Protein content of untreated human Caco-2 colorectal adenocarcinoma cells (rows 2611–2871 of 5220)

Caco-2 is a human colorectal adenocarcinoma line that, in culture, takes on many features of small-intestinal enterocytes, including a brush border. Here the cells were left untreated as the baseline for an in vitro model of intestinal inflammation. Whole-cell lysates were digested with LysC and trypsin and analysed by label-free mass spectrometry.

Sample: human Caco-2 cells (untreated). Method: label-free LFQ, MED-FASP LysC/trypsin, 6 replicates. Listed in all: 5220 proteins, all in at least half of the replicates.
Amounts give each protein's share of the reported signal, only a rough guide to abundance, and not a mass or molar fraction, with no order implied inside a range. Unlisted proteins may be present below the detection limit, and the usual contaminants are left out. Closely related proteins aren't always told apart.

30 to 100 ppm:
AAAS (Aladin); ACAP2 (Arf-GAP with coiled-coil, ANK repeat and PH domain-containing protein 2); ADPGK (ADP-dependent glucokinase); AGO2 (Protein argonaute-2); AK6 (Adenylate kinase isoenzyme 6); AKAP8 (A-kinase anchor protein 8); ALPP (Alkaline phosphatase, placental type); AMDHD2 (N-acetylglucosamine-6-phosphate deacetylase); AP2S1 (AP-2 complex subunit sigma); ARFIP1 (Arfaptin-1); ARHGAP12 (Rho GTPase-activating protein 12); ARHGAP21 (Rho GTPase-activating protein 21); ASAP1 (Arf-GAP with SH3 domain, ANK repeat and PH domain-containing protein 1); ASCC1 (Activating signal cointegrator 1 complex subunit 1); ASH2L (Set1/Ash2 histone methyltransferase complex subunit ASH2); ASMTL (Probable bifunctional dTTP/UTP pyrophosphatase/methyltransferase protein); ATL2 (Atlastin-2); ATP11A (Phospholipid-transporting ATPase IH); ATRN (Attractin); AVL9 (Late secretory pathway protein AVL9 homolog); BCCIP (BRCA2 and CDKN1A-interacting protein); C9orf78 (Splicing factor C9orf78); CADM1 (Cell adhesion molecule 1); CALD1 (Caldesmon); CAPG (Macrophage-capping protein); CCDC43 (Coiled-coil domain-containing protein 43); CCDC51 (Mitochondrial potassium channel); CCDC9 (Coiled-coil domain-containing protein 9); CD2BP2 (CD2 antigen cytoplasmic tail-binding protein 2).
CDK2 (Cyclin-dependent kinase 2); CELF1 (CUGBP Elav-like family member 1); CHMP1B (Charged multivesicular body protein 1b); CHMP2A (Charged multivesicular body protein 2a); CLCC1 (Chloride channel CLIC-like protein 1); CLDN3 (Claudin-3); CNNM3 (Metal transporter CNNM3); CNPY3 (Protein canopy homolog 3); COBL (Protein cordon-bleu); COG3 (Conserved oligomeric Golgi complex subunit 3); COG7 (Conserved oligomeric Golgi complex subunit 7); COL18A1 (Collagen alpha-1(XVIII) chain); COMMD5 (COMM domain-containing protein 5); CPZ (Carboxypeptidase Z); CUL7 (Cullin-7); CYB561D2 (Transmembrane reductase CYB561D2); CYBA (Cytochrome b-245 light chain); DAP3 (Small ribosomal subunit protein mS29); DCTN4 (Dynactin subunit 4); DDX24 (ATP-dependent RNA helicase DDX24); DDX47 (Probable ATP-dependent RNA helicase DDX47); DENND1A (DENN domain-containing protein 1A); DFFA (DNA fragmentation factor subunit alpha); DHRS1 (Dehydrogenase/reductase SDR family member 1); DMAC1 (Distal membrane-arm assembly complex protein 1); DNAJC10 (DnaJ homolog subfamily C member 10); DNAJC11 (DnaJ homolog subfamily C member 11); DNMT1 (DNA (cytosine-5)-methyltransferase 1); DTD1 (D-aminoacyl-tRNA deacylase 1).
DUSP9 (Dual specificity protein phosphatase 9); EBNA1BP2 (Probable rRNA-processing protein EBP2); ECE1 (Endothelin-converting enzyme 1); EHD3 (EH domain-containing protein 3); EIF2AK2 (Interferon-induced, double-stranded RNA-activated protein kinase); ENTPD5 (Nucleoside diphosphate phosphatase ENTPD5); EPB41 (Protein 4.1); EPB41L5 (Band 4.1-like protein 5); EPS8L1 (Epidermal growth factor receptor kinase substrate 8-like protein 1); ESRP2 (Epithelial splicing regulatory protein 2); EXOC2 (Exocyst complex component 2); EXOSC10 (Exosome complex component 10); FADD (FAS-associated death domain protein); FAHD2A (Oxaloacetate tautomerase FAHD2A, mitochondrial); FAM114A2 (Protein FAM114A2); FAM136A (Protein FAM136A); FKBP8 (Peptidyl-prolyl cis-trans isomerase FKBP8); FUCA1 (Tissue alpha-L-fucosidase); FUCA2 (Plasma alpha-L-fucosidase); FXR2 (RNA-binding protein FXR2); GALT (Galactose-1-phosphate uridylyltransferase); GAMT (Guanidinoacetate N-methyltransferase); GCC2 (GRIP and coiled-coil domain-containing protein 2); GLTP (Glycolipid transfer protein); GLYCTK (Glycerate kinase); GNL3 (Guanine nucleotide-binding protein-like 3); GOLPH3 (Golgi phosphoprotein 3); GOPC (Golgi-associated PDZ and coiled-coil motif-containing protein); GOSR1 (Golgi SNAP receptor complex member 1).
GPR89A/GPR89B (Golgi pH regulator A); GPX1 (Glutathione peroxidase 1); GTPBP1 (GTP-binding protein 1); HCCS (Holocytochrome c-type synthase); HDDC3 (Guanosine-3',5'-bis(diphosphate) 3'-pyrophosphohydrolase MESH1); HECTD1 (E3 ubiquitin-protein ligase HECTD1); HECTD4 (Probable E3 ubiquitin-protein ligase HECTD4); HERC4 (Probable E3 ubiquitin-protein ligase HERC4); HIKESHI (Protein Hikeshi); HINT3 (Adenosine 5'-monophosphoramidase HINT3); HMGB3 (High mobility group protein B3); HNF4A (Hepatocyte nuclear factor 4-alpha); HPDL (4-hydroxyphenylpyruvate dioxygenase-like protein); HS1BP3 (HCLS1-binding protein 3); HSPA4L (Heat shock 70 kDa protein 4L); INTS13 (Integrator complex subunit 13); ITGB5 (Integrin beta-5); ITM2B (Integral membrane protein 2B); KALRN (Kalirin); KDM3A (Lysine-specific demethylase 3A); KIAA2013 (Uncharacterized protein KIAA2013); KIF1B (Kinesin-like protein KIF1B); KIF3B (Kinesin-like protein KIF3B); KMT2A (Histone-lysine N-methyltransferase 2A); KPNA6 (Importin subunit alpha-7); KRAS (GTPase KRas); LAGE3 (EKC/KEOPS complex subunit LAGE3); LARP7 (La-related protein 7); LCLAT1 (Lysocardiolipin acyltransferase 1).
LIPA (Lysosomal acid lipase/cholesteryl ester hydrolase); LSM14A (Protein LSM14 homolog A); LSM2 (U6 snRNA-associated Sm-like protein LSm2); LSM3 (U6 snRNA-associated Sm-like protein LSm3); LSM4 (U6 snRNA-associated Sm-like protein LSm4); MAGI1 (Membrane-associated guanylate kinase, WW and PDZ domain-containing protein 1); MAGT1 (Dolichyl-diphosphooligosaccharide--protein glycosyltransferase subunit MAGT1); MCFD2 (Multiple coagulation factor deficiency protein 2); MCM4 (DNA replication licensing factor MCM4); MCM5 (DNA replication licensing factor MCM5); MEAK7 (MTOR-associated protein MEAK7); METAP2 (Methionine aminopeptidase 2); MFN2 (Mitofusin-2); MGAT1 (Alpha-1,3-mannosyl-glycoprotein 2-beta-N-acetylglucosaminyltransferase); MPC2 (Mitochondrial pyruvate carrier 2); MRE11 (Double-strand break repair protein MRE11); MRPL17 (Large ribosomal subunit protein bL17m); MRPL22 (Large ribosomal subunit protein uL22m); MRPL23 (Large ribosomal subunit protein uL23m); MRPL46 (Large ribosomal subunit protein mL46); MT-ATP8 (ATP synthase F(0) complex subunit 8); MTM1 (Myotubularin); MVK (Mevalonate kinase); MYEF2 (Myelin expression factor 2); MYG1 (MYG1 exonuclease); NAA25 (N-alpha-acetyltransferase 25, NatB auxiliary subunit); NAA50 (N-alpha-acetyltransferase 50); NAALAD2 (N-acetylated-alpha-linked acidic dipeptidase 2); NAGLU (Alpha-N-acetylglucosaminidase).
NAP1L1 (Nucleosome assembly protein 1-like 1); NBAS (NBAS subunit of NRZ tethering complex); NBEAL1 (Neurobeachin-like protein 1); NCBP2AS2 (Protein NCBP2AS2); NCOR1 (Nuclear receptor corepressor 1); NDUFA6 (NADH dehydrogenase [ubiquinone] 1 alpha subcomplex subunit 6); NDUFAF7 (Protein arginine methyltransferase NDUFAF7, mitochondrial); NDUFB6 (NADH dehydrogenase [ubiquinone] 1 beta subcomplex subunit 6); NENF (Neudesin); NFU1 (NFU1 iron-sulfur cluster scaffold homolog, mitochondrial); NIFK (MKI67 FHA domain-interacting nucleolar phosphoprotein); NLN (Neurolysin, mitochondrial); NPTN (Neuroplastin); NT5C (5'(3')-deoxyribonucleotidase, cytosolic type); NUP153 (Nuclear pore complex protein Nup153); OSBPL3 (Oxysterol-binding protein-related protein 3); OTULIN (Ubiquitin thioesterase otulin); PAK4 (Serine/threonine-protein kinase PAK 4); PARS2 (Probable proline--tRNA ligase, mitochondrial); PDCD6 (Programmed cell death protein 6); PHACTR4 (Phosphatase and actin regulator 4); PIGK (GPI-anchor transamidase); PIK3R1 (Phosphatidylinositol 3-kinase regulatory subunit alpha); PITHD1 (PITH domain-containing protein 1); PLEKHA6 (Pleckstrin homology domain-containing family A member 6); PLEKHA7 (Pleckstrin homology domain-containing family A member 7); PNPLA6 (Patatin-like phospholipase domain-containing protein 6); POLR2C (DNA-directed RNA polymerase II subunit RPB3); PPP1R13L (RelA-associated inhibitor).
PPP2R5E (Serine/threonine-protein phosphatase 2A 56 kDa regulatory subunit epsilon isoform); PPP4R1 (Serine/threonine-protein phosphatase 4 regulatory subunit 1); PPP4R2 (Serine/threonine-protein phosphatase 4 regulatory subunit 2); PRPF31 (U4/U6 small nuclear ribonucleoprotein Prp31); PRPF38A (Pre-mRNA-splicing factor 38A); PTK2 (Focal adhesion kinase 1); PTRH2 (Peptidyl-tRNA hydrolase 2, mitochondrial); PUM1 (Pumilio homolog 1); PXN (Paxillin); PYCR3 (Pyrroline-5-carboxylate reductase 3); QPCTL (Glutaminyl-peptide cyclotransferase-like protein); RAB32 (Ras-related protein Rab-32); RABL3 (Rab-like protein 3); RAP1A (Ras-related protein Rap-1A); RAP2B (Ras-related protein Rap-2b); RBM12B (RNA-binding protein 12B); RBM34 (RNA-binding protein 34); RETREG2 (Reticulophagy regulator 2); RHOT2 (Mitochondrial Rho GTPase 2); RMDN1 (Regulator of microtubule dynamics protein 1); RP2 (Protein XRP2); RPAP3 (RNA polymerase II-associated protein 3); RRP1 (Ribosomal RNA processing protein 1 homolog A); RUSF1 (RUS family member 1); SARS2 (Serine--tRNA ligase, mitochondrial); SCPEP1 (Retinoid-inducible serine carboxypeptidase); SDF4 (45 kDa calcium-binding protein); SDSL (Serine dehydratase-like); SELENOO (Protein adenylyltransferase SelO, mitochondrial).
SEPHS2 (Selenide, water dikinase 2); SETD3 (Actin-histidine N-methyltransferase); SH3GLB1 (Endophilin-B1); SIDT2 (SID1 transmembrane family member 2); SIRT2 (NAD-dependent protein deacetylase sirtuin-2); SLC23A1 (Solute carrier family 23 member 1); SLC25A4 (ADP/ATP translocase 1); SLC3A1 (Amino acid transporter heavy chain SLC3A1); SNRPA (U1 small nuclear ribonucleoprotein A); SNX15 (Sorting nexin-15); SNX27 (Sorting nexin-27); SPCS2 (Signal peptidase complex subunit 2); SPECC1 (Cytospin-B); SPG11 (Spatacsin); SSR3 (Translocon-associated protein subunit gamma); STAG2 (Cohesin subunit SA-2); STAT2 (Signal transducer and activator of transcription 2); STBD1 (Starch-binding domain-containing protein 1); STX17 (Syntaxin-17); STXBP3 (Syntaxin-binding protein 3); SUOX (Sulfite oxidase, mitochondrial); SURF1 (Surfeit locus protein 1); TBK1 (Serine/threonine-protein kinase TBK1); THNSL1 (Threonine synthase-like 1); THUMPD3 (tRNA (guanine(6)-N(2))-methyltransferase THUMP3); TMBIM6 (Bax inhibitor 1); TMED9 (Transmembrane emp24 domain-containing protein 9); TMEM179B (Transmembrane protein 179B); TMEM41A (Transmembrane protein 41A).
TMEM43 (Transmembrane protein 43); TNPO2 (Transportin-2); TOMM20 (Mitochondrial import receptor subunit TOM20 homolog); TP53RK (EKC/KEOPS complex subunit TP53RK); TRIM56 (E3 ubiquitin-protein ligase TRIM56); TRIP10 (Cdc42-interacting protein 4); TRIR (Telomerase RNA component interacting RNase); TUBGCP2 (Gamma-tubulin complex component 2); TWF2 (Twinfilin-2); TXLNA (Alpha-taxilin); UBA5 (Ubiquitin-like modifier-activating enzyme 5); UBE3C (Ubiquitin-protein ligase E3C); UBLCP1 (Ubiquitin-like domain-containing CTD phosphatase 1); UFD1 (Ubiquitin recognition factor in ER-associated degradation protein 1); UFSP2 (Ufm1-specific protease 2); UQCC2 (Ubiquinol-cytochrome c reductase complex assembly factor 2); VARS2 (Valine--tRNA ligase, mitochondrial); VPS18 (Vacuolar protein sorting-associated protein 18 homolog); VPS45 (Vacuolar protein sorting-associated protein 45); VPS50 (Syndetin); WDR43 (WD repeat-containing protein 43); WDR48 (WD repeat-containing protein 48); XPO4 (Exportin-4); XPOT (Exportin-T); YLPM1 (YLP motif-containing protein 1); ZBED1 (E3 SUMO-protein ligase ZBED1); ZC3H4 (Zinc finger CCCH domain-containing protein 4); ZCCHC8 (Zinc finger CCHC domain-containing protein 8); ZFP91 (E3 ubiquitin-protein ligase ZFP91).